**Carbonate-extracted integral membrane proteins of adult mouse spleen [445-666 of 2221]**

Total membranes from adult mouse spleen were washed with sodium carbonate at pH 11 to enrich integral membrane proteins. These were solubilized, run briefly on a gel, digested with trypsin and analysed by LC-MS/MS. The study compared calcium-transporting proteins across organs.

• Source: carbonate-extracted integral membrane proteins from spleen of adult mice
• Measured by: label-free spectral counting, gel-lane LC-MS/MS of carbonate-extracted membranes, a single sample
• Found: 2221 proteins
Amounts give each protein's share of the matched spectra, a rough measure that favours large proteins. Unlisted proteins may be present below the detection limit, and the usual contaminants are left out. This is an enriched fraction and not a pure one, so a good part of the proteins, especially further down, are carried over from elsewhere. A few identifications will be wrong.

rank	gene	protein name	amount (ppm)	annotated in
445	Slc2a3	Solute carrier family 2, facilitated glucose transporter member 3	590	cell membrane and perikaryon
446	Galnt1	Polypeptide N-acetylgalactosaminyltransferase 1	590	Golgi and secreted
447	Gpi	Glucose-6-phosphate isomerase	590	cytoplasm and secreted
448	Mtx1	Metaxin-1	590	mitochondrion
449	Adpgk	ADP-dependent glucokinase	590	secreted
450	Cd163	Scavenger receptor cysteine-rich type 1 protein M130	590	secreted and cell membrane
451	Rab11b	Ras-related protein Rab-11B	590	recycling endosome membrane and cytoplasmic vesicle
452	Atp2b4	Plasma membrane calcium-transporting ATPase 4	590	membrane and cell projection
453	Tram1	Translocating chain-associated membrane protein 1	590	endoplasmic reticulum
454	Ndufa12	NADH dehydrogenase [ubiquinone] 1 alpha subcomplex subunit 12	590	mitochondrion
455	Krt7	Keratin, type II cytoskeletal 7	590	
456	Rhog	Rho-related GTP-binding protein RhoG	590	cell membrane
457	Agps	Alkyldihydroxyacetonephosphate synthase, peroxisomal	590	peroxisome
458	Dock11	Dedicator of cytokinesis protein 11	590	
459	Rps15	Small ribosomal subunit protein uS19	590	cytoplasm
460	Atad1	Outer mitochondrial transmembrane helix translocase	590	mitochondrion and peroxisome
461	Pitpna	Phosphatidylinositol transfer protein alpha isoform	590	cytoplasm and nucleus
462	Ndufa8	NADH dehydrogenase [ubiquinone] 1 alpha subcomplex subunit 8	590	mitochondrion
463	Ybx1	Y-box-binding protein 1	590	cytoplasm and nucleus
464	Plgrkt	Plasminogen receptor (KT)	590	cell membrane
465	Gpx4	Phospholipid hydroperoxide glutathione peroxidase GPX4	590	mitochondrion and cytoplasm
466	Coro1c	Coronin-1C	590	cell membrane and cell projection
467	Fgg	Fibrinogen gamma chain	590	secreted
468	Arf3	ADP-ribosylation factor 3	590	Golgi and cytoplasm
469	Serpinb1a	Leukocyte elastase inhibitor A	590	secreted and cytoplasm
470	Chchd6	MICOS complex subunit Mic25	560	mitochondrion
471	Mpeg1	Macrophage-expressed gene 1 protein	560	cytoplasmic vesicle membrane and cytoplasmic vesicle
472	Cacna2d1	Voltage-dependent calcium channel subunit alpha-2/delta-1	560	membrane and cell membrane
473	Rab6a	Ras-related protein Rab-6A	560	Golgi and cytoplasmic vesicle
474	Yme1l1	ATP-dependent zinc metalloprotease YME1L1	560	mitochondrion
475	Lck	Proto-oncogene tyrosine-protein kinase LCK	560	cell membrane and cytoplasm
476	Igtp	Immunity-related GTPase family M protein 3	560	endoplasmic reticulum and cytoplasmic vesicle membrane
477	Cfl1	Cofilin-1	560	nucleus and cytoplasm
478	Aco2	Aconitate hydratase, mitochondrial	560	mitochondrion
479	Itgav	Integrin alpha-V	560	cell membrane and cell junction
480	Ociad1	OCIA domain-containing protein 1	560	endosome
481	Mtnd5	NADH-ubiquinone oxidoreductase chain 5	560	mitochondrion
482	Ldha	L-lactate dehydrogenase A chain	560	cytoplasm
483	Adgre1	Adhesion G protein-coupled receptor E1	560	cell membrane
484	Slc25a45	Solute carrier family 25 member 45	560	mitochondrion
485	Ndufs8	NADH dehydrogenase [ubiquinone] iron-sulfur protein 8, mitochondrial	560	mitochondrion
486	Pcyox1	Prenylcysteine oxidase 1	560	lysosome
487	Slc12a2	Solute carrier family 12 member 2	560	basolateral cell membrane
488	Cd38	ADP-ribosyl cyclase/cyclic ADP-ribose hydrolase 1	560	membrane
489	Lmnb2	Lamin-B2	560	nucleus
490	Cyb5b	Cytochrome b5 type B	560	mitochondrion
491	Rpl13	Large ribosomal subunit protein eL13	560	cytoplasm
492	Fhl1	Four and a half LIM domains protein 1	560	cytoplasm and nucleus
493	P2rx7	P2X purinoceptor 7	560	cell membrane
494	Cox5a	Cytochrome c oxidase subunit 5A, mitochondrial	560	mitochondrion
495	Rps8	Small ribosomal subunit protein eS8	560	cytoplasm and membrane
496	Rcc2	Protein RCC2	560	nucleus and nucleolus
497	Tmed2	Transmembrane emp24 domain-containing protein 2	560	cytoplasmic vesicle membrane and cytoplasmic vesicle
498	Ctnnd1	Catenin delta-1	560	cell junction and adherens junction
499	Cox6b1	Cytochrome c oxidase subunit 6B1	560	mitochondrion
500	Tecr	Very-long-chain enoyl-CoA reductase	560	endoplasmic reticulum
501	Tgm2	Protein-glutamine gamma-glutamyltransferase 2	560	cytoplasm and cytosol
502	Pkn1	Serine/threonine-protein kinase N1	560	cytoplasm and nucleus
503	Uqcrb	Cytochrome b-c1 complex subunit 7	530	mitochondrion
504	Man1a1	Mannosyl-oligosaccharide 1,2-alpha-mannosidase IA	530	Golgi
505	Capn5	Calpain-5	530	
506	Preb	Guanine nucleotide-exchange factor SEC12	530	endoplasmic reticulum and nucleus
507	Sntb2	Beta-2-syntrophin	530	membrane and cytoplasmic vesicle
508	Maob	Amine oxidase [flavin-containing] B	530	mitochondrion
509	Mtco1	Cytochrome c oxidase subunit 1	530	mitochondrion
510	Ppia	Peptidyl-prolyl cis-trans isomerase A	530	cytoplasm and secreted
511	Adam10	Disintegrin and metalloproteinase domain-containing protein 10	530	cell membrane and Golgi
512	Pdia6	Protein disulfide-isomerase A6	530	endoplasmic reticulum and cell membrane
513	Srp68	Signal recognition particle subunit SRP68	530	cytoplasm and nucleus
514	Prg2	Bone marrow proteoglycan	530	secreted
515	Got2	Aspartate aminotransferase, mitochondrial	530	mitochondrion and cell membrane
516	Rpl17	Large ribosomal subunit protein uL22	530	cytoplasm
517	Lgals9	Galectin-9	530	cytoplasm and nucleus
518	Gna11	Guanine nucleotide-binding protein subunit alpha-11	530	cell membrane and cytoplasm
519	Gvin1	Interferon-induced very large GTPase 1	530	cytoplasm and cytosol
520	Idh2	Isocitrate dehydrogenase [NADP], mitochondrial	530	mitochondrion
521	Rbm39	RNA-binding protein 39	530	nucleus
522	Sorl1	Sortilin-related receptor	530	Golgi and endosome membrane
523	Ass1	Argininosuccinate synthase	530	cytoplasm and cytosol
524	Gnb1	Guanine nucleotide-binding protein G(I)/G(S)/G(T) subunit beta-1	530	
525	Rpl23a	Large ribosomal subunit protein uL23	530	cytoplasm and nucleus
526	Nt5e	5'-nucleotidase	530	cell membrane
527	Dmbt1	Scavenger receptor cysteine-rich domain-containing protein DMBT1	530	secreted and cytoplasmic vesicle
528	Myo1e	Unconventional myosin-Ie	530	cytoplasm and cell junction
529	Cr2	Complement receptor type 2	530	cell membrane
530	Sec11c	Signal peptidase complex catalytic subunit SEC11C	530	endoplasmic reticulum
531	Npc1	NPC intracellular cholesterol transporter 1	530	late endosome membrane and lysosome
532	Rasgrp2	RAS guanyl-releasing protein 2	530	cytoplasm and cytosol
533	Lmf2	Lipase maturation factor 2	530	endoplasmic reticulum
534	Slc25a10	Mitochondrial dicarboxylate carrier	530	mitochondrion
535	Nlrx1	NLR family member X1	530	mitochondrion
536	Rdh14	Retinol dehydrogenase 14	530	
537	Rpl19	Large ribosomal subunit protein eL19	530	cytoplasm
538	Sbds	Ribosome maturation protein SBDS	530	cytoplasm and nucleus
539	Unc93b1	Protein unc-93 homolog B1	530	endoplasmic reticulum and endosome
540	Plekho2	Pleckstrin homology domain-containing family O member 2	530	
541	Rab35	Ras-related protein Rab-35	500	cell membrane and membrane
542	Gcat	2-amino-3-ketobutyrate coenzyme A ligase, mitochondrial	500	mitochondrion and nucleus
543	Rmdn3	Regulator of microtubule dynamics protein 3	500	mitochondrion and cytoplasm
544	Adgre5	Adhesion G protein-coupled receptor E5	500	cell membrane and secreted
545	Tinagl1	Tubulointerstitial nephritis antigen-like	500	secreted
546	Ctsg	Cathepsin G	500	cell membrane and cytoplasmic granule
547	Rab27b	Ras-related protein Rab-27B	500	membrane and late endosome
548	Rigi	Antiviral innate immune response receptor RIG-I	500	cytoplasm and cell projection
549	Il16	Pro-interleukin-16	500	secreted and cytoplasm
550	Mtnd4	NADH-ubiquinone oxidoreductase chain 4	500	mitochondrion
551	Rab2a	Ras-related protein Rab-2A	500	endoplasmic reticulum and melanosome
552	Luc7l2	Putative RNA-binding protein Luc7-like 2	500	nucleus and nucleoplasm
553	Ano10	Anoctamin-10	500	cell membrane
554	Ufl1	E3 UFM1-protein ligase 1	500	endoplasmic reticulum and cytoplasm
555	Rab10	Ras-related protein Rab-10	500	cytoplasmic vesicle membrane and Golgi
556	Gk	Glycerol kinase	500	mitochondrion and nucleus
557	Fech	Ferrochelatase, mitochondrial	500	mitochondrion
558	Stxbp3	Syntaxin-binding protein 3	500	cytoplasm and cytosol
559	Cdc42	Cell division control protein 42 homolog	500	cell membrane and midbody
560	Arhgap1	Rho GTPase-activating protein 1	500	cytoplasm
561	Daam1	Disheveled-associated activator of morphogenesis 1	500	cytoplasm and cytoskeleton
562	Ehd2	EH domain-containing protein 2	500	cell membrane and membrane
563	Fgb	Fibrinogen beta chain	500	secreted
564	Slc43a1	Large neutral amino acids transporter small subunit 3	500	cell membrane and apical cell membrane
565	Cpt2	Carnitine O-palmitoyltransferase 2, mitochondrial	500	mitochondrion
566	Ndufa7	NADH dehydrogenase [ubiquinone] 1 alpha subcomplex subunit 7	500	mitochondrion
567	Bak1	Bcl-2 homologous antagonist/killer	500	mitochondrion
568	Vps33b	Vacuolar protein sorting-associated protein 33B	500	late endosome membrane and lysosome
569	Cr1l	Complement component receptor 1-like protein	500	membrane
570	Ncf1	Neutrophil cytosol factor 1	500	cytoplasm and cytosol
571	Lima1	LIM domain and actin-binding protein 1	470	cytoplasm and cell junction
572	Ptgis	Prostacyclin synthase	470	endoplasmic reticulum
573	Nop56	Nucleolar protein 56	470	nucleus and nucleolus
574	Rpl5	Large ribosomal subunit protein uL18	470	cytoplasm and nucleus
575	Dennd3	DENN domain-containing protein 3	470	cytoplasm
576	Sirpa	Tyrosine-protein phosphatase non-receptor type substrate 1	470	membrane
577	Golga5	Golgin subfamily A member 5	470	Golgi
578	Rab32	Ras-related protein Rab-32	470	mitochondrion and cytoplasmic vesicle
579	Ctnnb1	Catenin beta-1	470	cytoplasm and nucleus
580	Slc16a10	Monocarboxylate transporter 10	470	cell membrane and basolateral cell membrane
581	Rpl3	Large ribosomal subunit protein uL3	470	nucleus and nucleolus
582	Mdh2	Malate dehydrogenase, mitochondrial	470	mitochondrion
583	M6pr	Cation-dependent mannose-6-phosphate receptor	470	lysosome
584	Ugt1a7	UDP-glucuronosyltransferase 1A7	470	endoplasmic reticulum
585	Utrn	Utrophin	470	
586	Fbl	rRNA 2'-O-methyltransferase fibrillarin	470	nucleus and nucleolus
587	Pirb	Paired immunoglobulin-like receptor B	470	cell membrane
588	Cd14	Monocyte differentiation antigen CD14	470	cell membrane and secreted
589	Ppox	Protoporphyrinogen oxidase	470	mitochondrion
590	Mtch1	Mitochondrial carrier homolog 1	470	mitochondrion
591	Rpl15	Large ribosomal subunit protein eL15	470	cytoplasm
592	Odr4	Protein odr-4 homolog	470	membrane
593	Rab8a	Ras-related protein Rab-8A	470	cell membrane and Golgi
594	Mvp	Major vault protein	470	cytoplasm and nucleus
595	Coro1b	Coronin-1B	470	cytoplasm and cytoskeleton
596	Asah1	Acid ceramidase	470	lysosome and secreted
597	Igf2r	Cation-independent mannose-6-phosphate receptor	470	Golgi and endosome membrane
598	Pon2	Serum paraoxonase/arylesterase 2	470	membrane
599	G6pdx	Glucose-6-phosphate 1-dehydrogenase X	470	cytoplasm and cytosol
600	Plxna1	Plexin-A1	470	cell membrane
601	Gdpd2	Glycerophosphoinositol inositolphosphodiesterase GDPD2	470	cell membrane and cytoplasm
602	Dpy19l1	Protein C-mannosyl-transferase DPY19L1	470	endoplasmic reticulum
603	Rars1	Arginine--tRNA ligase, cytoplasmic	470	cytoplasm and cytosol
604	Vat1	Synaptic vesicle membrane protein VAT-1 homolog	470	cytoplasm and mitochondrion
605	Pals2	Protein PALS2	470	membrane
606	Rack1	Small ribosomal subunit protein RACK1	440	cell membrane and cytoplasm
607	Cct2	T-complex protein 1 subunit beta	440	cytoplasm
608	Rpl26	Large ribosomal subunit protein uL24	440	cytoplasm
609	Ighd	Immunoglobulin heavy constant delta	440	
610	Lims1	LIM and senescent cell antigen-like-containing domain protein 1	440	cell junction and focal adhesion
611	Adam17	Disintegrin and metalloproteinase domain-containing protein 17	440	cell membrane and secreted
612	Trabd	TraB domain-containing protein	440	
613	Septin9	Septin-9	440	cytoplasm and cytoskeleton
614	Stx12	Syntaxin-12	440	endosome membrane and Golgi
615	Eng	Endoglin	440	cell membrane
616	Def6	Differentially expressed in FDCP 6	440	cytoplasm and cell membrane
617	Ghitm	Growth hormone-inducible transmembrane protein	440	mitochondrion
618	Tubb5	Tubulin beta-5 chain	440	cytoplasm and cytoskeleton
619	Ccdc51	Mitochondrial potassium channel	440	mitochondrion
620	Tm9sf4	Transmembrane 9 superfamily member 4	440	membrane and Golgi
621	Eef1g	Elongation factor 1-gamma	440	
622	Lta4h	Leukotriene A-4 hydrolase	440	cytoplasm
623	Raly	RNA-binding protein Raly	440	nucleus
624	Rps13	Small ribosomal subunit protein uS15	440	cytoplasm and nucleus
625	Rpl6	Large ribosomal subunit protein eL6	440	cytoplasm and cytosol
626	Ywhag	14-3-3 protein gamma	440	cytoplasm and cytosol
627	Ndufs6	NADH dehydrogenase [ubiquinone] iron-sulfur protein 6, mitochondrial	440	mitochondrion
628	Vav1	Proto-oncogene vav	440	
629	Rps17	Small ribosomal subunit protein eS17	440	cytoplasm and nucleus
630	Myl6	Myosin light polypeptide 6	440	
631	Atp2b2	Plasma membrane calcium-transporting ATPase 2	440	cell membrane and apical cell membrane
632	Hacd3	Very-long-chain (3R)-3-hydroxyacyl-CoA dehydratase 3	440	endoplasmic reticulum
633	Bst1	ADP-ribosyl cyclase/cyclic ADP-ribose hydrolase 2	440	cell membrane
634	Ndufb5	NADH dehydrogenase [ubiquinone] 1 beta subcomplex subunit 5, mitochondrial	440	mitochondrion
635	Slc14a1	Urea transporter 1	440	cell membrane and basolateral cell membrane
636	Ndufb8	NADH dehydrogenase [ubiquinone] 1 beta subcomplex subunit 8, mitochondrial	440	mitochondrion
637	Lamtor1	Ragulator complex protein LAMTOR1	440	lysosome and late endosome membrane
638	Armc10	Armadillo repeat-containing protein 10	440	endoplasmic reticulum and mitochondrion
639	Aldh18a1	Delta-1-pyrroline-5-carboxylate synthase	440	mitochondrion
640	Hp1bp3	Heterochromatin protein 1-binding protein 3	440	nucleus and chromosome
641	Ran	GTP-binding nuclear protein Ran	440	nucleus and cytoplasm
642	Mme	Neprilysin	440	cell membrane
643	Add1	Alpha-adducin	440	cytoplasm and cytoskeleton
644	Golim4	Golgi integral membrane protein 4	440	Golgi and endosome membrane
645	Hspd1	60 kDa heat shock protein, mitochondrial	440	mitochondrion
646	Pigt	GPI-anchor transamidase component PIGT	440	endoplasmic reticulum
647	Efr3a	Protein EFR3 homolog A	440	cell membrane and cytoplasm
648	Tmem30a	Cell cycle control protein 50A	440	membrane and cell membrane
649	Cavin2	Caveolae-associated protein 2	440	cytoplasm and cytosol
650	Nbas	Neuroblastoma amplified sequence	440	
651	Hsp90aa1	Heat shock protein HSP 90-alpha	440	nucleus and cytoplasm
652	Steap3	Metalloreductase STEAP3	440	endosome membrane
653	Ccdc90b	Coiled-coil domain-containing protein 90B, mitochondrial	440	mitochondrion
654	Timm50	Mitochondrial import inner membrane translocase subunit TIM50	410	mitochondrion
655	P2rx4	P2X purinoceptor 4	410	cell membrane and lysosome
656	Rock2	Rho-associated protein kinase 2	410	cytoplasm and cell membrane
657	Arhgap25	Rho GTPase-activating protein 25	410	
658	Gimap1	GTPase IMAP family member 1	410	endoplasmic reticulum and Golgi
659	Arf6	ADP-ribosylation factor 6	410	cytoplasm and cytosol
660	Ddrgk1	DDRGK domain-containing protein 1	410	endoplasmic reticulum
661	Ctnna1	Catenin alpha-1	410	cytoplasm and cytoskeleton
662	Tmed4	Transmembrane emp24 domain-containing protein 4	410	endoplasmic reticulum
663	Cs	Citrate synthase, mitochondrial	410	mitochondrion
664	Pdia4	Protein disulfide-isomerase A4	410	endoplasmic reticulum and melanosome
665	Cav1	Caveolin-1	410	Golgi and cell membrane
666	Pfn1	Profilin-1	410	cytoplasm and cytoskeleton